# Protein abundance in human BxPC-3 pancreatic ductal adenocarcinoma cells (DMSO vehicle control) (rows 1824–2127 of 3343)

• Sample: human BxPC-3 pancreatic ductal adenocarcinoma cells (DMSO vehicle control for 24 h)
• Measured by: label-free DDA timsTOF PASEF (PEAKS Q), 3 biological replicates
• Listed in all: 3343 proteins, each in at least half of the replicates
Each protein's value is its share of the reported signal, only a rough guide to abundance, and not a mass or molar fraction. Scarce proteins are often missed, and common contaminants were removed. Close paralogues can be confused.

APPL1 (DCC-interacting protein 13-alpha): 53 ppm; PTPA (Serine/threonine-protein phosphatase 2A activator): 53 ppm; GABARAPL2 (Gamma-aminobutyric acid receptor-associated protein-like 2): 53 ppm; WDR11 (WD repeat-containing protein 11): 53 ppm; PYCR1 (Pyrroline-5-carboxylate reductase 1, mitochondrial): 53 ppm; RBM22 (Pre-mRNA-splicing factor RBM22): 53 ppm; NUP62 (Nuclear pore glycoprotein p62): 53 ppm; LGALS3BP (Galectin-3-binding protein): 53 ppm; YTHDC1 (YTH domain-containing protein 1): 53 ppm; ATOX1 (Copper transport protein ATOX1): 53 ppm; MAD1L1 (Mitotic spindle assembly checkpoint protein MAD1): 53 ppm.
SDF2 (Stromal cell-derived factor 2): 53 ppm; PARP4 (Protein mono-ADP-ribosyltransferase PARP4): 53 ppm; AMPD2 (AMP deaminase 2): 52 ppm; TRIM33 (E3 ubiquitin-protein ligase TRIM33): 52 ppm; DDAH2 (Putative hydrolase DDAH2): 52 ppm; RPF2 (Ribosome production factor 2 homolog): 52 ppm; SHC1 (SHC-transforming protein 1): 52 ppm; MRPL58 (Large ribosomal subunit protein mL62): 52 ppm; NIT2 (Omega-amidase NIT2): 52 ppm; AKT2 (RAC-beta serine/threonine-protein kinase): 52 ppm; SLC44A2 (Choline transporter-like protein 2): 52 ppm.
ACSF2 (Medium-chain acyl-CoA ligase ACSF2, mitochondrial): 52 ppm; TIMM44 (Mitochondrial import inner membrane translocase subunit TIM44): 52 ppm; SRSF2 (Serine/arginine-rich splicing factor 2): 52 ppm; ABLIM1 (Actin-binding LIM protein 1): 52 ppm; CRAT (Carnitine O-acetyltransferase): 52 ppm; RTCA (RNA 3'-terminal phosphate cyclase): 52 ppm; AP1G2 (AP-1 complex subunit gamma-like 2): 52 ppm; MRPL9 (Large ribosomal subunit protein bL9m): 52 ppm; TP53BP1 (TP53-binding protein 1): 52 ppm; AP1B1 (AP-1 complex subunit beta-1): 52 ppm; MAP7D1 (MAP7 domain-containing protein 1): 52 ppm.
DYNLT1 (Dynein light chain Tctex-type 1): 52 ppm; ITPRID2 (Protein ITPRID2): 52 ppm; COL7A1 (Collagen alpha-1(VII) chain): 52 ppm; NDUFAF4 (NADH dehydrogenase [ubiquinone] 1 alpha subcomplex assembly factor 4): 52 ppm; DLG1 (Disks large homolog 1): 52 ppm; ARF1 (ADP-ribosylation factor 1): 52 ppm; KIAA1217 (Sickle tail protein homolog): 52 ppm; DDX50 (ATP-dependent RNA helicase DDX50): 52 ppm; YAP1 (Transcriptional coactivator YAP1): 51 ppm; FLII (Protein flightless-1 homolog): 51 ppm; ITPK1 (Inositol-tetrakisphosphate 1-kinase): 51 ppm.
TST (Thiosulfate sulfurtransferase): 51 ppm; PPP1R7 (Protein phosphatase 1 regulatory subunit 7): 51 ppm; CDA (Cytidine deaminase): 51 ppm; NOP14 (Nucleolar protein 14): 51 ppm; QNG1 (Queuosine 5'-phosphate N-glycosylase/hydrolase): 51 ppm; ZNF638 (Zinc finger protein 638): 51 ppm; POP7 (Ribonuclease P protein subunit p20): 51 ppm; CCDC6 (Coiled-coil domain-containing protein 6): 51 ppm; SEC16A (Protein transport protein Sec16A): 51 ppm; SREK1 (Splicing regulatory glutamine/lysine-rich protein 1): 51 ppm; UACA (Uveal autoantigen with coiled-coil domains and ankyrin repeats): 51 ppm.
EHBP1 (EH domain-binding protein 1): 51 ppm; FGFBP1 (Fibroblast growth factor-binding protein 1): 50 ppm; MFN2 (Mitofusin-2): 50 ppm; HM13 (Signal peptide peptidase): 50 ppm; HEATR1 (HEAT repeat-containing protein 1): 50 ppm; KRI1 (Protein KRI1 homolog): 50 ppm; STUB1 (E3 ubiquitin-protein ligase CHIP): 50 ppm; MGMT (Methylated-DNA--protein-cysteine methyltransferase): 50 ppm; SAR1A (Small COPII coat GTPase SAR1A): 50 ppm; FLOT2 (Flotillin-2): 50 ppm; MVD (Diphosphomevalonate decarboxylase): 50 ppm.
PPP4R3A (Serine/threonine-protein phosphatase 4 regulatory subunit 3A): 50 ppm; NCAPH (Condensin complex subunit 2): 50 ppm; COG2 (Conserved oligomeric Golgi complex subunit 2): 50 ppm; CTCF (Transcriptional repressor CTCF): 50 ppm; TLN2 (Talin-2): 50 ppm; DNTTIP2 (Deoxynucleotidyltransferase terminal-interacting protein 2): 50 ppm; NCK1 (SH2/SH3 adapter protein NCK1): 49 ppm; PLRG1 (Pleiotropic regulator 1): 49 ppm; THYN1 (Thymocyte nuclear protein 1): 49 ppm; PITPNA (Phosphatidylinositol transfer protein alpha isoform): 49 ppm; APOBEC3C (DNA dC->dU-editing enzyme APOBEC-3C): 49 ppm.
PFDN2 (Prefoldin subunit 2): 49 ppm; TUBB6 (Tubulin beta-6 chain): 49 ppm; TRMT61A (tRNA (adenine(58)-N(1))-methyltransferase catalytic subunit TRMT61A): 49 ppm; ERGIC2 (Endoplasmic reticulum-Golgi intermediate compartment protein 2): 49 ppm; MYCBP (c-Myc-binding protein): 49 ppm; TPD52L1 (Tumor protein D53): 49 ppm; HEXB (Beta-hexosaminidase subunit beta): 49 ppm; TBC1D4 (TBC1 domain family member 4): 49 ppm; PBRM1 (Protein polybromo-1): 49 ppm; COPZ1 (Coatomer subunit zeta-1): 49 ppm; SNRPA (U1 small nuclear ribonucleoprotein A): 49 ppm.
AASS (Alpha-aminoadipic semialdehyde synthase, mitochondrial): 49 ppm; POGLUT3 (Protein O-glucosyltransferase 3): 49 ppm; DLAT (Dihydrolipoyllysine-residue acetyltransferase component of pyruvate dehydrogenase complex, mitochondrial): 48 ppm; USP24 (Ubiquitin carboxyl-terminal hydrolase 24): 48 ppm; MRPL45 (Large ribosomal subunit protein mL45): 48 ppm; MAPRE2 (Microtubule-associated protein RP/EB family member 2): 48 ppm; PSIP1 (PC4 and SFRS1-interacting protein): 48 ppm; DPM1 (Dolichol-phosphate mannosyltransferase subunit 1): 48 ppm; THOC3 (THO complex subunit 3): 48 ppm; PSMD9 (26S proteasome non-ATPase regulatory subunit 9): 48 ppm; CDK2 (Cyclin-dependent kinase 2): 48 ppm.
MAPK13 (Mitogen-activated protein kinase 13): 48 ppm; CSTF3 (Cleavage stimulation factor subunit 3): 48 ppm; SLC25A10 (Mitochondrial dicarboxylate carrier): 48 ppm; LRRFIP2 (Leucine-rich repeat flightless-interacting protein 2): 48 ppm; PLEKHA5 (Pleckstrin homology domain-containing family A member 5): 47 ppm; ZW10 (Centromere/kinetochore protein zw10 homolog): 47 ppm; GTF2F1 (General transcription factor IIF subunit 1): 47 ppm; DDX52 (Probable ATP-dependent RNA helicase DDX52): 47 ppm; HMGCL (Hydroxymethylglutaryl-CoA lyase, mitochondrial): 47 ppm; YY1 (Transcriptional repressor protein YY1): 47 ppm; RAI14 (Ankycorbin): 47 ppm.
DCAF8 (DDB1- and CUL4-associated factor 8): 47 ppm; KIF4A (Chromosome-associated kinesin KIF4A): 47 ppm; OSBPL8 (Oxysterol-binding protein-related protein 8): 47 ppm; PACSIN3 (Protein kinase C and casein kinase substrate in neurons protein 3): 47 ppm; WDR82 (WD repeat-containing protein 82): 47 ppm; SOAT1 (Sterol O-acyltransferase 1): 47 ppm; INTS7 (Integrator complex subunit 7): 47 ppm; IVD (Isovaleryl-CoA dehydrogenase, mitochondrial): 47 ppm; PDHX (Pyruvate dehydrogenase protein X component, mitochondrial): 47 ppm; SNX2 (Sorting nexin-2): 47 ppm; PLCD3 (1-phosphatidylinositol 4,5-bisphosphate phosphodiesterase delta-3): 47 ppm.
DNAJA3 (DnaJ homolog subfamily A member 3, mitochondrial): 46 ppm; ABHD11 (sn-1-specific diacylglycerol lipase ABHD11): 46 ppm; PHLDB2 (Pleckstrin homology-like domain family B member 2): 46 ppm; PRC1 (Protein regulator of cytokinesis 1): 46 ppm; UBR5 (E3 ubiquitin-protein ligase UBR5): 46 ppm; PDCD10 (Programmed cell death protein 10): 46 ppm; LANCL2 (LanC-like protein 2): 46 ppm; FMR1 (Fragile X messenger ribonucleoprotein 1): 46 ppm; TSR1 (Pre-rRNA-processing protein TSR1 homolog): 46 ppm; PPP2R5C (Serine/threonine-protein phosphatase 2A 56 kDa regulatory subunit gamma isoform): 46 ppm; ZFYVE16 (Zinc finger FYVE domain-containing protein 16): 46 ppm.
SCAMP1 (Secretory carrier-associated membrane protein 1): 46 ppm; SLC25A24 (Mitochondrial adenyl nucleotide antiporter SLC25A24): 46 ppm; NDC1 (Nucleoporin NDC1): 45 ppm; ZNF384 (Zinc finger protein 384): 45 ppm; WDR43 (WD repeat-containing protein 43): 45 ppm; RPL7L1 (Ribosomal protein uL30-like): 45 ppm; RASAL2 (Ras GTPase-activating protein nGAP): 45 ppm; KCMF1 (E3 ubiquitin-protein ligase KCMF1): 45 ppm; PROCR (Endothelial protein C receptor): 45 ppm; PRKAB1 (5'-AMP-activated protein kinase subunit beta-1): 45 ppm; ABCF3 (ATP-binding cassette sub-family F member 3): 45 ppm.
UFC1 (Ubiquitin-fold modifier-conjugating enzyme 1): 45 ppm; ATAD1 (Outer mitochondrial transmembrane helix translocase): 45 ppm; PDPK1 (3-phosphoinositide-dependent protein kinase 1): 45 ppm; PUS7 (Pseudouridylate synthase 7 homolog): 45 ppm; AFG2A (ATPase family gene 2 protein homolog A): 44 ppm; ATP2C1 (Calcium-transporting ATPase type 2C member 1): 44 ppm; EIF4G3 (Eukaryotic translation initiation factor 4 gamma 3): 44 ppm; CDCP1 (CUB domain-containing protein 1): 44 ppm; PUM1 (Pumilio homolog 1): 44 ppm; CORO2A (Coronin-2A): 44 ppm; ALDH16A1 (Aldehyde dehydrogenase family 16 member A1): 44 ppm.
HK2 (Hexokinase-2): 44 ppm; STK39 (STE20/SPS1-related proline-alanine-rich protein kinase): 44 ppm; DOCK5 (Dedicator of cytokinesis protein 5): 44 ppm; H1-10 (Histone H1.10): 44 ppm; TP63 (Tumor protein 63): 44 ppm; SPATS2 (Spermatogenesis-associated serine-rich protein 2): 44 ppm; NUCB2 (Nucleobindin-2): 44 ppm; PURB (Transcriptional regulator protein Pur-beta): 44 ppm; RPS6KA4 (Ribosomal protein S6 kinase alpha-4): 44 ppm; SMAP (Small acidic protein): 44 ppm; QSOX2 (Sulfhydryl oxidase 2): 44 ppm.
ZNF207 (BUB3-interacting and GLEBS motif-containing protein ZNF207): 44 ppm; ALDH7A1 (Alpha-aminoadipic semialdehyde dehydrogenase): 44 ppm; WDR70 (WD repeat-containing protein 70): 43 ppm; DHX38 (Pre-mRNA-splicing factor ATP-dependent RNA helicase PRP16): 43 ppm; CDC73 (Parafibromin): 43 ppm; ARIH1 (E3 ubiquitin-protein ligase ARIH1): 43 ppm; PIR (Pirin): 43 ppm; TSNAX (Translin-associated protein X): 43 ppm; VAT1 (Synaptic vesicle membrane protein VAT-1 homolog): 43 ppm; PDPR (Pyruvate dehydrogenase phosphatase regulatory subunit, mitochondrial): 43 ppm; SNTB2 (Beta-2-syntrophin): 43 ppm.
COG5 (Conserved oligomeric Golgi complex subunit 5): 43 ppm; MPP7 (MAGUK p55 subfamily member 7): 43 ppm; HDAC2 (Histone deacetylase 2): 43 ppm; SLC39A7 (Zinc transporter SLC39A7): 43 ppm; PTPN23 (Tyrosine-protein phosphatase non-receptor type 23): 43 ppm; TANC1 (Protein TANC1): 43 ppm; SRSF6 (Serine/arginine-rich splicing factor 6): 43 ppm; TOMM22 (Mitochondrial import receptor subunit TOM22 homolog): 43 ppm; NUP93 (Nuclear pore complex protein Nup93): 43 ppm; LAMA5 (Laminin subunit alpha-5): 43 ppm; RELA (Transcription factor p65): 42 ppm.
TRIP11 (Thyroid receptor-interacting protein 11): 42 ppm; THOP1 (Thimet oligopeptidase): 42 ppm; CRK (Adapter molecule crk): 42 ppm; DNAJC11 (DnaJ homolog subfamily C member 11): 42 ppm; SH3GL1 (Endophilin-A2): 42 ppm; LIMS1 (LIM and senescent cell antigen-like-containing domain protein 1): 42 ppm; ZYX (Zyxin): 42 ppm; UBE3C (Ubiquitin-protein ligase E3C): 42 ppm; SRSF4 (Serine/arginine-rich splicing factor 4): 42 ppm; RIN1 (Ras and Rab interactor 1): 42 ppm; CLPX (ATP-dependent clpX-like chaperone, mitochondrial): 42 ppm.
LRPAP1 (Alpha-2-macroglobulin receptor-associated protein): 42 ppm; GNA15 (Guanine nucleotide-binding protein subunit alpha-15): 42 ppm; EXOC8 (Exocyst complex component 8): 42 ppm; TNFAIP2 (Tumor necrosis factor alpha-induced protein 2): 42 ppm; SETD3 (Actin-histidine N-methyltransferase): 42 ppm; CUL3 (Cullin-3): 41 ppm; WNK1 (Serine/threonine-protein kinase WNK1): 41 ppm; SLC25A11 (Mitochondrial 2-oxoglutarate/malate carrier protein): 41 ppm; OSGEP (tRNA N6-adenosine threonylcarbamoyltransferase): 41 ppm; CLPB (Mitochondrial disaggregase): 41 ppm; TTC9C (Tetratricopeptide repeat protein 9C): 41 ppm.
MYG1 (MYG1 exonuclease): 41 ppm; DCXR (L-xylulose reductase): 41 ppm; CPSF3 (Cleavage and polyadenylation specificity factor subunit 3): 41 ppm; LONP1 (Lon protease homolog, mitochondrial): 41 ppm; INTS1 (Integrator complex subunit 1): 41 ppm; FBXL18 (F-box/LRR-repeat protein 18): 41 ppm; MARK3 (MAP/microtubule affinity-regulating kinase 3): 41 ppm; OSBPL11 (Oxysterol-binding protein-related protein 11): 41 ppm; KPNA3 (Importin subunit alpha-4): 41 ppm; LSR (Lipolysis-stimulated lipoprotein receptor): 41 ppm; CAPG (Macrophage-capping protein): 41 ppm.
AKR1C3 (Aldo-keto reductase family 1 member C3): 41 ppm; SAMD4B (Protein Smaug homolog 2): 41 ppm; SCEL (Sciellin): 40 ppm; EEFSEC (Selenocysteine-specific elongation factor): 40 ppm; ATP6AP2 (Renin receptor): 40 ppm; RBBP6 (E3 ubiquitin-protein ligase RBBP6): 40 ppm; VPS4B (Vacuolar protein sorting-associated protein 4B): 40 ppm; MAGED2 (Melanoma-associated antigen D2): 40 ppm; RBM28 (RNA-binding protein 28): 40 ppm; OGFR (Opioid growth factor receptor): 40 ppm; PPIL4 (Peptidyl-prolyl cis-trans isomerase-like 4): 40 ppm.
CASP4 (Caspase-4): 40 ppm; SMARCD2 (SWI/SNF-related matrix-associated actin-dependent regulator of chromatin subfamily D member 2): 40 ppm; SKIC2 (Superkiller complex protein 2): 40 ppm; TELO2 (Telomere length regulation protein TEL2 homolog): 40 ppm; MRPS33 (Small ribosomal subunit protein mS33): 40 ppm; ATP5MK (ATP synthase F(0) complex subunit k, mitochondrial): 40 ppm; ASL (Argininosuccinate lyase): 40 ppm; WDR4 (tRNA (guanine-N(7)-)-methyltransferase non-catalytic subunit WDR4): 40 ppm; NDUFS3 (NADH dehydrogenase [ubiquinone] iron-sulfur protein 3, mitochondrial): 40 ppm; CDK7 (Cyclin-dependent kinase 7): 40 ppm; GGH (Gamma-glutamyl hydrolase): 40 ppm.
TXNL1 (Thioredoxin-like protein 1): 40 ppm; TOM1L2 (TOM1-like protein 2): 40 ppm; HEBP1 (Heme-binding protein 1): 40 ppm; RBM15 (RNA-binding protein 15): 39 ppm; RPA3 (Replication protein A 14 kDa subunit): 39 ppm; MPG (DNA-3-methyladenine glycosylase): 39 ppm; PCYT2 (Ethanolamine-phosphate cytidylyltransferase): 39 ppm; TPX2 (Targeting protein for Xklp2): 39 ppm; MRPS24 (Small ribosomal subunit protein uS3m): 39 ppm; ACSF3 (Malonate--CoA ligase ACSF3, mitochondrial): 39 ppm; LYAR (Cell growth-regulating nucleolar protein): 39 ppm.
MRPS23 (Small ribosomal subunit protein mS23): 39 ppm; NUP43 (Nucleoporin Nup43): 39 ppm; SH3GLB1 (Endophilin-B1): 39 ppm; NFKB2 (Nuclear factor NF-kappa-B p100 subunit): 39 ppm; NAXE (NAD(P)H-hydrate epimerase): 39 ppm; XRN1 (5'-3' exoribonuclease 1): 39 ppm; NAA25 (N-alpha-acetyltransferase 25, NatB auxiliary subunit): 39 ppm; WDR6 (tRNA (34-2'-O)-methyltransferase regulator WDR6): 39 ppm; GRB2 (Growth factor receptor-bound protein 2): 39 ppm; OGA (Protein O-GlcNAcase): 39 ppm; TMEM214 (Transmembrane protein 214): 39 ppm.
POLR2J (DNA-directed RNA polymerase II subunit RPB11-a): 39 ppm; LY75 (Lymphocyte antigen 75): 39 ppm; NKRF (NF-kappa-B-repressing factor): 38 ppm; GIGYF2 (GRB10-interacting GYF protein 2): 38 ppm; SPCS2 (Signal peptidase complex subunit 2): 38 ppm; TMEM59 (Transmembrane protein 59): 38 ppm; NDRG3 (Protein NDRG3): 38 ppm; ZNF622 (Cytoplasmic 60S subunit biogenesis factor ZNF622): 38 ppm; LRP1 (Prolow-density lipoprotein receptor-related protein 1): 38 ppm; ADRM1 (Proteasomal ubiquitin receptor ADRM1): 38 ppm; EML3 (Echinoderm microtubule-associated protein-like 3): 38 ppm.
MTM1 (Myotubularin): 38 ppm; BRD3 (Bromodomain-containing protein 3): 38 ppm; PRXL2B (Prostamide/prostaglandin F synthase): 38 ppm; SEL1L (Protein sel-1 homolog 1): 38 ppm; TRAPPC3 (Trafficking protein particle complex subunit 3): 38 ppm; L2HGDH (L-2-hydroxyglutarate dehydrogenase, mitochondrial): 38 ppm; PLEKHA1 (Pleckstrin homology domain-containing family A member 1): 37 ppm; FASTKD2 (FAST kinase domain-containing protein 2, mitochondrial): 37 ppm; HDHD5 (Haloacid dehalogenase-like hydrolase domain-containing 5): 37 ppm; UBQLN1 (Ubiquilin-1): 37 ppm; RAB35 (Ras-related protein Rab-35): 37 ppm.
PAWR (PRKC apoptosis WT1 regulator protein): 37 ppm; BPNT1 (3'(2'),5'-bisphosphate nucleotidase 1): 37 ppm; LARP7 (La-related protein 7): 37 ppm; PPP2R5D (Serine/threonine-protein phosphatase 2A 56 kDa regulatory subunit delta isoform): 37 ppm; GRK2 (Beta-adrenergic receptor kinase 1): 37 ppm; DLG3 (Disks large homolog 3): 37 ppm; REPS1 (RalBP1-associated Eps domain-containing protein 1): 37 ppm; SPC24 (Kinetochore protein Spc24): 37 ppm; LANCL1 (Glutathione S-transferase LANCL1): 37 ppm; SKIC3 (Superkiller complex protein 3): 37 ppm; CDC40 (Pre-mRNA-processing factor 17): 36 ppm.
ANKRD28 (Serine/threonine-protein phosphatase 6 regulatory ankyrin repeat subunit A): 36 ppm; DDX47 (Probable ATP-dependent RNA helicase DDX47): 36 ppm; POLD2 (DNA polymerase delta subunit 2): 36 ppm; C5orf22 (UPF0489 protein C5orf22): 36 ppm; MED24 (Mediator of RNA polymerase II transcription subunit 24): 36 ppm; MRPL22 (Large ribosomal subunit protein uL22m): 36 ppm; SGPL1 (Sphingosine-1-phosphate lyase 1): 36 ppm.